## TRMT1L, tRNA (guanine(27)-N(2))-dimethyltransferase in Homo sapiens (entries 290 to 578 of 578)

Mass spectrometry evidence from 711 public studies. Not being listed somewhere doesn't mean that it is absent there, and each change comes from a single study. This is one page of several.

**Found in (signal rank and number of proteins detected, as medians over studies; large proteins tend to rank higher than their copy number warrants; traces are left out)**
SaOS-2 cells: rank 3300 of 7000 (1 study)
NCI-H2030 cells: rank 3000 of 5600 (2 studies, 2800 to 3100)
MEG-01 cells: rank 3400 of 7300 (2 studies, 3000 to 3800)
iPSC-derived neurons: rank 3400 of 7500 (4 studies, 2500 to 4900)
memory T cells: rank 3000 of 5500 (1 study)
22Rv1 cells: rank 3100 of 6000 (4 studies, 1400 to 4000)
enteroids: rank 3200 of 6300 (1 study)
SK-MEL-239 cells: rank 2800 of 4700 (1 study)
bronchial epithelial cells (Homo sapiens with Severe acute respiratory syndrome coronavirus 2): rank 3000 of 5400 (1 study)
Hs 578T cells: rank 3000 of 5500 (1 study)
pancreas: rank 3200 of 6300 (2 studies, 2800 to 3600)
lung tumor: rank 3000 of 5700 (2 studies, 2900 to 3200)
bronchial epithelial cells (Homo sapiens with Severe acute respiratory syndrome-related coronavirus): rank 3000 of 5400 (1 study)
SW1463 cells: rank 3800 of 8600 (1 study)
blastocyst: rank 3100 of 5800 (1 study)
NLF cells: rank 2400 of 3600 (1 study)
OV231 cells: rank 3500 of 7200 (1 study)
MNT-1 cells: rank 3100 of 5800 (2 studies, 2200 to 4000)
hTERT RPE-1 cells: rank 3600 of 7800 (2 studies, 3100 to 4200)
ERα-CALUX cells: rank 2800 of 4700 (1 study)
LPS141 cells: rank 3400 of 6600 (1 study)
hESC-derived organoids: rank 3500 of 7200 (1 study)
retinal pigment epithelium: rank 3500 of 7100 (1 study)
N/TERT keratinocytes: rank 2800 of 4700 (1 study)
naive T cells: rank 3000 of 5400 (1 study)
colon cancer cells: rank 3200 of 6100 (1 study)
lung: rank 4100 of 9800 (2 studies, 3200 to 5000)
trophoblast stem cells: rank 3000 of 5200 (2 studies, 2200 to 3800)
pericytes: rank 3400 of 6500 (1 study)
H9 embryonic stem cells: rank 2800 of 4600 (1 study)
MOLT-4 cells: rank 3100 of 5600 (2 studies, 3100 to 3200)
SK-HEP-1 cells: rank 2500 of 3600 (1 study)
HFFF-TERT fibroblasts: rank 3500 of 6900 (2 studies, 3200 to 3700)
HPAC cells: rank 3300 of 6100 (1 study)
BE(2)-C cells: rank 3600 of 7400 (1 study)
pancreatic neuroendocrine neoplasm: rank 3500 of 7000 (1 study)
Mast97 cells: rank 4000 of 8700 (1 study)
HFFF-TERT fibroblasts (Homo sapiens with human cytomegalovirus): rank 3600 of 7300 (1 study)
HFFF2 cells: rank 3500 of 6700 (1 study)
CHME3 cells: rank 2600 of 3800 (1 study)
Ewing sarcoma cells: rank 3600 of 7300 (1 study)
SEM cells: rank 3800 of 8100 (1 study)
induced neurons: rank 3700 of 7600 (3 studies, 1600 to 4500)
mature monocyte-derived dendritic cells (Homo sapiens with human herpesvirus 1): rank 2600 of 3800 (1 study)
umbilical vein endothelial cells: rank 3500 of 6500 (1 study)
Burkitt lymphoma tumor: rank 3000 of 4900 (1 study)
monocyte-derived mature dendritic cells (Homo sapiens with Human alphaherpesvirus 2): rank 2700 of 3900 (1 study)
iPSC-derived midbrain progenitor cells: rank 3500 of 6700 (1 study)
SK-OV-3 cells: rank 2700 of 3900 (1 study)
iPSC-derived neuronal cells: rank 3800 of 7600 (1 study)
KCNR cells: rank 4000 of 8700 (1 study)
MUTZ-3 cells: rank 2800 of 4200 (1 study)
PNT1A cells: rank 3200 of 5300 (1 study)
HFFF-TERT fibroblasts (Homo sapiens with Vaccinia virus): rank 3600 of 6900 (2 studies, 3400 to 3800)
jejunal enteroids: rank 3600 of 6700 (1 study)
iPSC-derived endothelial cells: rank 3600 of 6700 (1 study)
soleus muscle: rank 3300 of 5800 (1 study)
cancer-associated fibroblasts: rank 3500 of 6400 (1 study)
SW480 cells: rank 3700 of 6900 (7 studies, 2500 to 4200)
OVCAR-3 cells: rank 4100 of 8700 (2 studies, 4000 to 4200)
RH36 cells: rank 2900 of 4300 (1 study)
Capan-2 cells: rank 3100 of 4900 (1 study)
placenta barrier model: rank 3700 of 7000 (1 study)
MelJuSo cells: rank 3200 of 5000 (2 studies, 2200 to 4100)
pericytes (Homo sapiens with Human immunodeficiency virus 1 with Severe acute respiratory syndrome coronavirus 2): rank 3600 of 6500 (1 study)
skin fibroblasts: rank 3400 of 5700 (3 studies, 2700 to 3900)
T47D cells: rank 3500 of 5900 (3 studies, 1800 to 3500)
iPSC-derived cardioids: rank 3000 of 4600 (1 study)
iPSC-derived cardiomyocyte differentiation culture: rank 3000 of 4400 (1 study)
BT-549 cells: rank 3800 of 7200 (2 studies, 3400 to 4300)
PC-3 cells: rank 4100 of 8300 (2 studies, 3600 to 4600)
kidney: rank 3600 of 6400 (1 study)
GP2d cells: rank 3600 of 6200 (1 study)
HPAF-II cells: rank 3200 of 4900 (1 study)
U1 cells (Homo sapiens with Human immunodeficiency virus 1): rank 3700 of 6400 (1 study)
HPNE cells: rank 3300 of 4900 (1 study)
dermal fibroblasts: rank 3600 of 6200 (4 studies, 2300 to 5700)
ovarian tumor: rank 4000 of 7300 (3 studies, 3900 to 5600)
iPSC-derived myoblasts: rank 3500 of 5700 (1 study)
UM-UC-3 cells: rank 3300 of 5200 (1 study)
pericytes (Homo sapiens with Severe acute respiratory syndrome coronavirus 2): rank 3800 of 6500 (1 study)
organotypic epidermis: rank 3800 of 6700 (1 study)
cholangiocytes: rank 4100 of 7500 (1 study)
EBC-1 cells: rank 4000 of 7100 (1 study)
Ishikawa cells: rank 3900 of 6800 (1 study)
anterior lens capsule: rank 3500 of 5500 (1 study)
kidney cortex: rank 3800 of 6200 (1 study)
EGI-1 cells: rank 3600 of 5800 (1 study)
HT-29 cells: rank 4600 of 9100 (3 studies, 3900 to 5700)
hepatocytes: rank 3500 of 5200 (2 studies, 3400 to 3500)
lung adenocarcinoma cells: rank 4100 of 7100 (2 studies, 2200 to 5900)
MD55A3 cells: rank 4200 of 7700 (1 study)
SW620 cells: rank 4000 of 6800 (3 studies, 3900 to 4000)
CD4+ T cells: rank 4300 of 7700 (2 studies, 3900 to 4700)
A431 cells: rank 4400 of 8000 (2 studies, 3700 to 5000)
colon organoids: rank 3600 of 5400 (2 studies, 2300 to 4900)
BJ-5ta cells: rank 4000 of 6400 (1 study)
HUVEC: rank 4300 of 7500 (4 studies, 3400 to 5100)
lung endothelial cells: rank 4600 of 8500 (1 study)
pancreatic tumor: rank 4600 of 8200 (2 studies, 4500 to 4600)
kidney endothelial cells: rank 4600 of 8500 (1 study)
IMR-90 cells: rank 4400 of 7500 (1 study)
NCI-H1975 cells: rank 4500 of 7900 (1 study)
tumor: rank 4000 of 6200 (1 study)
monocyte-derived macrophages: rank 4000 of 6200 (2 studies, 3600 to 4400)
iPSC-derived neural cells: rank 4600 of 8300 (1 study)
cerebral organoids: rank 4300 of 7300 (2 studies, 4200 to 4500)
AC16 cells: rank 4100 of 6500 (2 studies, 3900 to 4300)
intestinal organoid monolayers (Homo sapiens with microbial community): rank 4100 of 6300 (1 study)
iPSC-derived dopaminergic neurons: rank 4800 of 8800 (1 study)
brain endothelial cells: rank 4700 of 8500 (1 study)
OVCAR-8 cells: rank 4200 of 6600 (1 study)
mammary xenograft tumor (Homo sapiens with Mus musculus): rank 4600 of 8100 (1 study)
iPSC-derived retinal pigment epithelium: rank 4500 of 7600 (1 study)
aortic endothelial cells: rank 4800 of 8600 (1 study)
cardiac endothelial cells: rank 4800 of 8400 (1 study)
adrenal gland: rank 4100 of 6300 (1 study)
liver endothelial cells: rank 4800 of 8400 (1 study)
BLM cells: rank 4600 of 7700 (1 study)
LS174T cells: rank 4100 of 6000 (1 study)
skin tumor: rank 4300 of 6500 (1 study)
induced hepatocytes: rank 4100 of 5900 (1 study)
medulloblastoma: rank 4700 of 7700 (2 studies, 3800 to 5600)
metastatic pancreatic ductal adenocarcinoma tumor: rank 4500 of 7000 (1 study)
blood outgrowth endothelial cells: rank 4900 of 8300 (1 study)
hepatic stellate cells: rank 4400 of 6400 (1 study)
PEO1 cells: rank 4300 of 6300 (1 study)
breast tumor: rank 4500 of 6700 (1 study)
U251 cells: rank 4500 of 6600 (2 studies, 3700 to 5400)
kidney tubulointerstitium: rank 4700 of 6800 (1 study)
microglia: rank 5000 of 7200 (1 study)
endothelial colony forming cells: rank 5500 of 8300 (1 study)
colorectal tumor: rank 5400 of 8000 (2 studies, 4100 to 6800)
medulloblastoma tumor: rank 5600 of 8300 (1 study)

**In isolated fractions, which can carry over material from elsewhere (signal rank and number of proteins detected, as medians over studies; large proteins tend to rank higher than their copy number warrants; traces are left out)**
HEK293F cells, sucrose cushion pellet: rank 410 of 2000 (1 study)
HCT116 cells, nucleus: rank 470 of 2300 (1 study)
Huh7 cells, nucleus: rank 640 of 4200 (1 study)
SU-DHL-5 cells, chromatin: rank 610 of 3400 (1 study)
HEK293 cells, chromatin: rank 750 of 4500 (1 study)
HEK293T cells, microsomes: rank 1200 of 6400 (1 study)
naive pluripotent stem cells, chromatin: rank 1200 of 5600 (1 study)
fibroblasts, nucleus: rank 1600 of 6600 (1 study)
fibroblasts, nucleus (Homo sapiens with Murine respirovirus): rank 1700 of 6600 (1 study)
K562 cells, NP-40-soluble fraction: rank 1500 of 5400 (1 study)

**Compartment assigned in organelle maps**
nucleus: U2OS cells, NCI-H1568 cells, NCI-H1975 cells, NCI-H2009 cells, NCI-H727 cells, Flp-In 293 cells, liver, SGBS adipocytes, iNeurons, CFBE41o- cells
high-density nucleosol, including ribosome: HCC827 cells, MCF7 cells, NCI-H322 cells, U251 cells

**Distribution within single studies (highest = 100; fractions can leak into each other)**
biliary tract cancer cell lines 100, autonomic ganglia cancer cell lines 56, endometrium cancer cell lines 55, ovary cancer cell lines 52, down to bone cancer cell lines 30
RKO cells 100, induced pluripotent stem cells 37, HT-29 cells 22
SKM-1 cells 100, SIG-M5 cells 78, OCI-AML5 cells 73, UT-7 cells 71, down to NB4 cells 31
A375 cells 100, G-361 cells 92, SH-4 cells 69, RPMI-7951 cells 52, down to SK-MEL-1 cells 42
MN-60 cells 100, SUP-B15 cells 75, ALL-PO cells 75, COG-LL-356h cells 71, down to KARPAS-45 cells 28
induced pluripotent stem cells 100, HUVEC 42, iPSC-derived endothelial cells 38
skull 100, vertebra 55, pelvis 44
HEK293T cells 100, HCT116 cells 65, U2OS cells 51, RPE1 cells 33
PLC/PRF/5 cells 100, HLF cells 66, SNU-182 cells 61, HepG2 cells 55, down to SNU-387 cells 17
K562 cells 100, SK-MEL-2 cells 81, NCI-H2030 cells 81, Jurkat cells 74, down to SK-MEL-147 cells 16
AsPC-1 cells 100, MIA PaCa-2 cells 78, Panc 10.05 cells 73, PANC-1 cells 50, down to HPAC cells 35
GIN8 cells 100, GIN31 cells 14
fractions of HEK293T cells: microsomes 100, whole 83, SEC61b-positive ER membrane vesicles 47

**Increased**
Torin vs DMSO, in cultured human cells (FamC set): 1.3× (n=4)
invasive carcinoma vs FOXJ1-negative epithelium, in laser-microdissected epithelial cells from human fallopian tube lesions and high-grade serous carcinoma: 1.6× (n=6)
heat shock vs control, in crude chromatin fraction of human HEK293 cells: 2.8× (n=3)
heat shock followed by recovery vs control, in crude chromatin fraction of human HEK293 cells: 2× (n=3)
ATP5MG-tFT expression vs no fusion protein, in human HEK293 Flp-In T-REx cells: quantified only in ATP5MG-tFT (n=4)
iPSC 201B7 vs parental dermal fibroblasts, in human induced pluripotent stem cells 201B7 vs human dermal fibroblasts HDF1388 in culture: 3.2× (n=3)
hepatocellular carcinoma tumor vs adjacent non-tumor tissue, in liver tissue from patients with hepatocellular carcinoma: 2.4× (n=124)
hepatocellular carcinoma tumor vs adjacent non-tumorous liver, in immune cell-depleted cell pellets (tumor, hepatocyte and stromal cells) from liver tissue of patients with hepatocellular carcinoma: 2.2× (n=29)
LNCaP prostate cancer cells vs benign RWPE-1 cells, both in MEM, in human LNCaP prostate cancer cells vs human RWPE-1 benign prostate epithelial cells: 1.6× (n=3)
M1 polarization (LPS + IFN-gamma) vs M2 polarization (IL-4 + IL-13), in in vitro polarized macrophages derived from blood monocytes of healthy donors: 2.1× (n=3)
CREB knockdown vs control, in human neuroblastoma cells: 1.9× (n=3)
hypoxia (1% O2, 24 h) vs normoxia (20% O2, 24 h), in primary proximal tubular epithelial cells cultured from human kidney: 1.6× (n=3)
48 h after enzymatic dissociation vs undissociated monolayer, in human induced pluripotent stem cell-derived retinal pigment epithelium monolayers: 1.4× (n=3)
retinoic acid then retinoic acid plus TPA in 10% FBS for 6 days vs undifferentiated, in human SH-SY5Y neuroblastoma cells: 1.6× (n=3)
500 nM decitabine vs untreated, in human SKOV3-IP1 ovarian cancer cells: 1.6× (n=3)

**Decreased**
osteogenic induction for 14 days vs growth medium (day 0), mock control cells, in human ASC/TERT1 adipose-derived mesenchymal stem cells carrying an empty vector: 1.7× (n=3)
osteogenic induction for 14 days vs growth medium (day 0), control shRNA cells, in human ASC/TERT1 adipose-derived mesenchymal stem cells carrying a control shRNA vector: 2.2× (n=3)
cortical organoids (IDMA medium) vs undifferentiated iPSCs, in 10-week cortical organoids differentiated from human induced pluripotent stem cells vs human induced pluripotent stem cells (UCLiOO017-A-1 line): 10× (n=3)
cortical organoids (BrainPhys medium) vs undifferentiated iPSCs, in 10-week cortical organoids differentiated from human induced pluripotent stem cells vs human induced pluripotent stem cells (UCLiOO017-A-1 line): 14× (n=3)
YRDC knockdown vs control knockdown, both in high threonine medium, in human GSC456 glioblastoma stem cells: 1.3× (n=4)
cysteine-free medium vs complete medium (24 h), in human HEK293T cells: 1.6× (n=4)
MG132 vs DMSO in complete medium, in human HEK293T cells: 1.5× (n=4)
MG132 vs DMSO in cysteine-free medium, in human HEK293T cells: 1.9× (n=4)
MLN4924 vs DMSO in cysteine-free medium, in human HEK293T cells: 2× (n=4)
HK83 Δtle5 Δglh vs wild-type HK83, both with A. actinomycetemcomitans JP2, in immortalized human gingival keratinocyte HGEK-16 cells: 2.2× (n=6)
elesclomol with CuCl2 vs vehicle (DMSO), in human HT-1080 fibrosarcoma cells: 1.4× (n=3)
induced hepatocytes vs iPSCs, both control, in induced hepatocytes differentiated from human iPSCs in culture vs human induced pluripotent stem cells: 1.6× (n=5)
Ngn2-induced neurons (18 days) vs hiPSCs, in human hiPSC-derived Ngn2-induced neurons vs human hiPSCs: 2.3× (n=2)
day 12 vs day 0 of neuronal differentiation, in H9 human embryonic stem cells differentiating into induced neurons by NGN2 induction: 1.3× (n=2)
9 days of differentiation vs undifferentiated iPSCs, in human iPSC-derived NGN2-induced glial-free excitatory neurons (igNeurons) differentiated from iPSCs: 2.4× (n=3)
day 40 neurons vs undifferentiated iPSCs, in human iPSC-derived NGN2-induced glial-free excitatory neurons (igNeurons) differentiated from iPSCs: 2.3× (n=3)
day 7 of neuronal induction vs undifferentiated iPSCs, in human iPSC-derived cells carrying doxycycline-inducible NGN2, cultured feeder-free: 1.5× (n=3)
day 14 of neuronal induction vs undifferentiated iPSCs, in human iPSC-derived cells carrying doxycycline-inducible NGN2, cultured feeder-free: 1.5× (n=3)
day 60 vs day 5 of maturation, wild type, in human iPSC-derived cardiomyocytes: 2.8× (n=3)
iPSC-derived endothelial cells (day 21) vs undifferentiated iPSCs, in human iPSC-derived endothelial cells vs human induced pluripotent stem cells: 2.3× (n=3)
day 17 of differentiation vs day 0, in human induced pluripotent stem cells differentiated into keratinocytes in culture: 1.8× (n=5)
day 7 of neuronal differentiation vs undifferentiated iPSCs, in human KOLF2.1J iPSCs differentiated into neurons in culture: 1.5× (n=5)
day 10 of neuronal differentiation vs undifferentiated iPSCs, in human KOLF2.1J iPSCs differentiated into neurons in culture: 1.7× (n=5)
day 14 of neuronal differentiation vs undifferentiated iPSCs, in human KOLF2.1J iPSCs differentiated into neurons in culture: 2.1× (n=5)
day 21 of neuronal differentiation vs undifferentiated iPSCs, in human KOLF2.1J iPSCs differentiated into neurons in culture: 2× (n=5)
day 28 of neuronal differentiation vs undifferentiated iPSCs, in human KOLF2.1J iPSCs differentiated into neurons in culture: 3.3× (n=5)
day 5 vs day 0 of doxycycline-induced NGN3 differentiation, in human NGN3-inducible iPSC-derived neurons (NGN3m line) differentiated in culture: 1.6× (n=3)
day 9 of differentiation vs day 0 iPSCs, in human Ff-I01 iPSCs differentiated into hepatocyte-like cells in 2D culture: 1.5× (n=3)
day 11 of differentiation vs day 0 iPSCs, in human Ff-I01 iPSCs differentiated into hepatocyte-like cells in 2D culture: 2× (n=3)
day 13 of differentiation vs day 0 iPSCs, in human Ff-I01 iPSCs differentiated into hepatocyte-like cells in 2D culture: 3× (n=3)
day 17 of differentiation vs day 0 iPSCs, in human Ff-I01 iPSCs differentiated into hepatocyte-like cells in 2D culture: 4.4× (n=2)
day 21 of differentiation vs day 0 iPSCs, in human Ff-I01 iPSCs differentiated into hepatocyte-like cells in 2D culture: 2.8× (n=3)
apical-out suspension culture vs Matrigel culture, both in differentiation medium for 6 days, in human jejunal enteroids derived from adult stem cells: 2.8× (n=4)
tamoxifen-resistant (TAMR) vs parental, both serum-starved and unstimulated, in human MCF7 breast cancer cells: 1.7× (n=3)
palbociclib (7 days) vs DMSO, in serum-containing medium, in human MDA-MB-231 breast cancer cells: 1.4× (n=2)
palbociclib (7 days) vs DMSO, serum-free medium for the last 24 h, in human MDA-MB-231 breast cancer cells: 1.5× (n=3)
MDA-MB-231 triple-negative breast cancer cells vs non-tumorigenic MCF-10A cells, in human MDA-MB-231 breast cancer cells vs human MCF-10A breast epithelial cells: 2.2× (n=9)
day 59 duct-like organoids vs day 13 pancreatic progenitors, in pancreatic cells differentiated in vitro from human embryonic stem cell line HUES8: 1.4× (n=3)
500 nM brequinar (7 days) vs DMSO, in human PaTu-8902 pancreatic cancer cells: 1.5× (n=3)
5 uM brequinar (7 days) vs DMSO, in human PaTu-8902 pancreatic cancer cells: 2× (n=3)
5 uM brequinar (24 h) vs DMSO, in human PaTu-8988T pancreatic cancer cells: 1.6× (n=3)
PC3 prostate cancer cells vs benign RWPE-1 cells, both in MEM, in human PC3 prostate cancer cells vs human RWPE-1 benign prostate epithelial cells: 1.6× (n=3)
day 8 vs day 0 of neuronal induction, 2D culture, in human ReNcell neural stem cells differentiated into neurons: 1.9× (n=2)
day 18 vs day 0 of neuronal induction, 2D culture, in human ReNcell neural stem cells differentiated into neurons: 1.8× (n=2)
day 18 vs day 0 of neuronal induction, 3D culture, in human ReNcell neural stem cells differentiated into neurons: 1.7× (n=2)
palbociclib 6 days vs 2 days, in human RPE1 cells arrested in G1 with palbociclib: 1.8× (n=3)
palbociclib alone (enlarged) vs palbociclib plus Torin1 for 6 days, in human RPE1 cells arrested in G1 with palbociclib: 1.9× (n=3)
32 °C vs 37 °C in CPSF6 knockdown cells, in human U-2 OS osteosarcoma cells: 1.7× (n=4)
H2O2 (60 min) vs untreated, in chromatin fraction of human U2OS cells: 1.5× (n=4)
TBXT-inhibiting DARPin D4 vs control DARPin E3_5, both with non-targeting sgRNA, in human UM-Chor1 chordoma cells expressing Cas9: 1.7× (n=3)
aging vs control, in human WI-38 fibroblast cells: 1.8×

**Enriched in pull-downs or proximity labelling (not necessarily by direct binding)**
Sid bait pull-down vs resin without bait, monensin-treated cells, in Sid-bait resin pull-downs from human cultured cells: quantified only in monensin, Sid (n=3)
ADAR1 p110 wild-type bait vs GFP control bait, no interferon, in tagged-bait pull-downs from human Flp-In T-REx 293 cells: quantified only in p110 WT untreated (n=3)
ADAR1 p150 wild-type bait vs GFP control bait, no interferon, in tagged-bait pull-downs from human Flp-In T-REx 293 cells: quantified only in p150 WT untreated (n=2)
ADAR1 p110 wild-type bait vs GFP control bait, interferon treated, in tagged-bait pull-downs from human Flp-In T-REx 293 cells: quantified only in p110 WT IFN (n=3)
ADAR1 p150 wild-type bait vs GFP control bait, interferon treated, in tagged-bait pull-downs from human Flp-In T-REx 293 cells: quantified only in p150 WT IFN (n=3)
BirA-ADAR1 p110 vs BirA-GFP, untreated, in BioID proximity-labeling pull-downs from human Flp-In T-REx 293 cells: quantified only in p110 untreated (n=3)
BirA-ADAR1 p110 vs BirA-GFP, both interferon alpha 2a treated, in BioID proximity-labeling pull-downs from human Flp-In T-REx 293 cells: quantified only in p110 IFN (n=3)
BirA-ADAR1 p110 vs BirA-GFP, both poly(I:C) treated, in BioID proximity-labeling pull-downs from human Flp-In T-REx 293 cells: quantified only in p110 poly(I:C) (n=3)
SRBD1-HA pull-down vs parental cells without HA tag, in anti-HA pull-downs from formaldehyde-crosslinked human HAP1 cells: 2× (n=4)
ARID1A antibody pull-down vs IgG control, in anti-ARID1A co-immunoprecipitations from human HBLAK urothelial cells: quantified only in ARID1A IP (n=3)
ZCCHC4-GFP pull-down vs GFP alone, in anti-GFP pull-downs from human HEK293 cells expressing ZCCHC4-GFP vs anti-GFP pull-downs from human HEK293 cells expressing GFP: 4.9× (n=6)
One-STrEP-LGP2 pull-down vs One-STrEP-Cherry pull-down, in Strep-tag pull-downs from human HEK293 cells: quantified only in LGP2 bait (n=3)
wild-type FUBI-eS30-StHA pull-down vs HASt-GFP pull-down, in StrepTactin pull-downs from human HEK293 Flp-In T-REx cells: quantified only in FUBI-eS30 WT (n=3)
G73,74A FUBI-eS30-StHA pull-down vs HASt-GFP pull-down, in StrepTactin pull-downs from human HEK293 Flp-In T-REx cells: quantified only in G73,74A mutant (n=3)
G74V FUBI-eS30-StHA pull-down vs HASt-GFP pull-down, in StrepTactin pull-downs from human HEK293 Flp-In T-REx cells: quantified only in G74V mutant (n=3)
EPOP wild-type pull-down vs GFP alone, in anti-FLAG pull-downs from human HEK293 cells stably expressing FLAG-HA-EPOP vs anti-FLAG pull-downs from human HEK293 cells stably expressing FLAG-HA-GFP: 5.9× (n=4)
EPOP L40A pull-down vs GFP alone, in anti-FLAG pull-downs from human HEK293 cells stably expressing FLAG-HA-EPOP vs anti-FLAG pull-downs from human HEK293 cells stably expressing FLAG-HA-GFP: 3.9× (n=4)
anti-ADAR1 IP vs IgG IP, in anti-ADAR1 pull-downs from human Flp-In T-REx 293 cells vs anti-IgG pull-downs from human Flp-In T-REx 293 cells: quantified only in ADAR1 IP (n=6)
eGFP-FAN1 pull-down vs parental cells without GFP-FAN1, in GFP-Trap pull-downs from nuclear-enriched extracts of human HEK293 Flp-In T-REx cells: quantified only in eGFP-FAN1 bait (n=4)
AMP-Rlig1 pull-down vs bead control, unstressed cells, in pull-downs with recombinant AMP-Rlig1 from lysates of human HEK293 Rlig1-knockout cells vs pull-downs with beads alone from lysates of human HEK293 Rlig1-knockout cells: 15× (n=3)
K57A-Rlig1 pull-down vs bead control, unstressed cells, in pull-downs with recombinant K57A-Rlig1 from lysates of human HEK293 Rlig1-knockout cells vs pull-downs with beads alone from lysates of human HEK293 Rlig1-knockout cells: 3.8× (n=3)
AMP-Rlig1 pull-down vs bead control, menadione-treated cells, in pull-downs with recombinant AMP-Rlig1 from lysates of human HEK293 Rlig1-knockout cells vs pull-downs with beads alone from lysates of human HEK293 Rlig1-knockout cells: 9.5× (n=3)
wild-type eGFP-FUS co-IP vs FLAG-eGFP control co-IP, in anti-GFP co-IPs from human HEK293T cells expressing eGFP-tagged proteins: quantified only in WT FUS (n=3)
P525L eGFP-FUS co-IP vs FLAG-eGFP control co-IP, in anti-GFP co-IPs from human HEK293T cells expressing eGFP-tagged proteins: quantified only in P525L FUS (n=3)
anti-HA DICER IP vs anti-MYC control IP, both mock-infected, in immunoprecipitates from Dicer-knockout HEK293T cells stably expressing FLAG-HA-tagged human DICER: 6.2× (n=3, technical repeats)
3xFLAG-RRP1B pull-down vs empty FLAG vector, with non-targeting siRNA, in anti-FLAG pull-downs from human HEK293T cells: quantified only in RRP1B siCTRL (n=3)
StrepII-GIGYF2 pull-down vs mock transfection beads, in StrepII pull-downs from human HEK293T cells: 3.2× (n=3)
StrepII-GIGYF2 pull-down with RNase A vs mock transfection beads, in StrepII pull-downs from human HEK293T cells: 3.7× (n=3)
StrepII-GIGYF2 pull-down from spliceostatin A-treated cells vs mock transfection beads, in StrepII pull-downs from human HEK293T cells: 2.8× (n=3)
Strep-Nsp8 (with Nsp7) pull-down vs mock-transfected control pull-down, in Strep pull-downs from human HEK293T cells: quantified only in Strep-Nsp8 with Nsp7 (n=3)
CEP70 CC1-2 fragment pull-down vs RAF1 control pull-down, in anti-FLAG pull-downs from human HEK293T cells transfected with N-terminal Strep-Flag-tagged constructs: 22× (n=6)
BioID2-LRRK2 pull-down vs BioID2 tag alone, in BioID2 streptavidin pull-downs from human HEK293T cells: 8.6× (n=9)
FLAG-SpCas9 wild type pull-down vs FLAG empty vector, in anti-FLAG pull-downs from human HEK293T cells: 9.4× (n=3)
FLAG-SpCas9 EAAE mutant pull-down vs FLAG empty vector, in anti-FLAG pull-downs from human HEK293T cells: 6× (n=2)
K1 anti-dsRNA antibody pull-down vs control, after RNase T1 treatment, in anti-dsRNA antibody pull-downs from RNase T1-treated human HEK293T cell lysate: quantified only in K1 antibody (n=4)
double-stranded DNA oligomer 033 pull-down vs beads only, in lysates of interferon-treated, differentiated HBV-replicating HepG2H1.3 cells, pulled down with streptavidin beads: quantified only in dsDNA 033 (n=4)
CEP63 pull-down vs no-antibody control, DMSO-treated, in centrosome-bait immunoprecipitates from iPSC-derived human neural stem cells (day 15): quantified only in CEP63 DMSO (n=4)
MYB ChIP vs IgG ChIP, both DMSO-treated, in ChIP pull-downs of crosslinked chromatin from human Jurkat cells: 3.1× (n=4)
biotinylated TNF pulldown vs unlabeled TNF control, in TNF receptor complexes pulled down with TNF from human melanoma cells: 3.4× (n=3)
Flag-Tet2CD pull-down vs empty vector pull-down, in anti-FLAG pull-downs from human SW620 colon cancer cells: quantified only in SW620 Tet2CD (n=3, technical repeats)
CDK11 pull-down vs rabbit IgG, DMSO-treated cells, in pull-downs from nuclear and chromatin lysates of human THP-1 cells: quantified only in CDK11 DMSO (n=3)
CDK11 pull-down vs rabbit IgG, OTS964-treated cells, in pull-downs from nuclear and chromatin lysates of human THP-1 cells: quantified only in CDK11 OTS964 (n=3)
YFP-PML pull-down vs wild-type control pull-down, both treated with 1 uM arsenic for 2 h, in anti-GFP nanobody pull-downs from nuclear extracts of human U2OS cells: 3.2× (n=4)
TurboID-RPA2 with blue light vs TurboID-mCherry-Cry2 with blue light, in streptavidin pull-downs of biotinylated proteins from human U-2 OS cells expressing TurboID-RPA2-mCherry-Cry2 vs streptavidin pull-downs of biotinylated proteins from human U-2 OS cells expressing TurboID-mCherry-Cry2: 2.1× (n=6, technical repeats)
TurboID-RPA2 dark vs TurboID-mCherry-Cry2 control, in streptavidin pull-downs of biotinylated proteins from human U-2 OS cells expressing TurboID-RPA2-mCherry-Cry2 vs streptavidin pull-downs of biotinylated proteins from human U-2 OS cells expressing TurboID-mCherry-Cry2: 2.2× (n=6, technical repeats)
ARID1A antibody pull-down vs IgG control, in anti-ARID1A co-immunoprecipitations from human UROtsa urothelial cells: quantified only in ARID1A IP (n=3)

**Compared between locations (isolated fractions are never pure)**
nucleus vs cytosol, resting cells, in Homo sapiens CD4+ T cells: 2.3× higher (n=3)
nucleus vs cytoplasm in mock-infected cells, in Homo sapiens cultured cells: 5.5× higher (n=4)
FOXJ1-positive vs FOXJ1-negative epithelium, in laser-microdissected epithelial cells from human fallopian tube lesions and high-grade serous carcinoma: 2.7× higher (n=25)
foreskin fibroblasts vs H9 embryonic stem cells, in Homo sapiens: 1.3× lower (n=3)
nuclear vs cytoplasmic fraction, mock-infected, in Homo sapiens foreskin fibroblasts: 6× higher (n=3)
HepG2 cells vs PH5CH hepatocytes, in Homo sapiens: 1.5× higher (n=3)
HUVECs vs iPSCs, in Homo sapiens: 2.4× lower (n=3)
RKO cells vs iPSCs, in Homo sapiens: 2.7× higher (n=3)
skull vs pelvis, in Homo sapiens: 1.9× higher (n=15)

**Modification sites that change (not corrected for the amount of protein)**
S612 phosphorylation (Q7Z2T5): 10% serum (10 min) vs untreated, in human MIA PaCa-2 cells: 1.8× higher (n=4)
S612 phosphorylation (Q7Z2T5): cisplatin for 24 h vs untreated, V5-CT45 cells, in human OVCAR5 ovarian cancer cells: 3.1× lower (n=4)
S612 phosphorylation (Q7Z2T5): vvDD-IL2 vaccinia virus infection vs mock, in human PANC-1 pancreatic carcinoma cells: 1.4× lower (n=4)
S612 phosphorylation (Q7Z2T5): 8 days vs 0 min of differentiation, in human pluripotent stem cells differentiating into cerebral organoids: 1.5× lower (n=4)
S612 phosphorylation (Q7Z2T5): additional 10% serum (10 min) vs untreated, in human SU-DHL-4 cells: 1.6× higher (n=4)
S707 phosphorylation (Q7Z2T5): 10% serum (10 min) vs untreated, in human DLD-1 cells: 1.5× higher (n=4)
T677 phosphorylation (Q7Z2T5): DYRK1A(WT)-SFB overexpression vs parental, in human RPE-1 retinal pigment epithelial cells: 2.2× lower (n=4)
T677 phosphorylation (Q7Z2T5): kinase-dead DYRK1A(K188R)-SFB vs wild-type DYRK1A-SFB overexpression, in human RPE-1 retinal pigment epithelial cells: 1.6× higher (n=4)